Gan, Gigaxonin in Rattus norvegicus

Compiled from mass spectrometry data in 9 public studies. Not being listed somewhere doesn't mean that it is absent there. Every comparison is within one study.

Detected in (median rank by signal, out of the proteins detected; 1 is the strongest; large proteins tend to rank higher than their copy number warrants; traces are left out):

- PC12 cells: #1800 of 3900 (1 study)
- spinal cord: #2400 of 6700 (2 studies, 2200 to 2600)
- trigeminal ganglion: #2100 of 4800 (1 study)
- cultured neuronal cells: #3100 of 6300 (1 study)
- heart primordium: #4800 of 7200 (1 study)
- hippocampus: #5300 of 8500 (2 studies, 4900 to 5600)

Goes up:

- 3 days of differentiation vs undifferentiated myoblasts — membrane-enriched fraction of rat L6 myoblast cell line differentiated into myotubes — 1.7-fold (n=3)
- 7-day myotubes vs undifferentiated myoblasts — membrane-enriched fraction of rat L6 myoblast cell line differentiated into myotubes — 2.2-fold (n=3)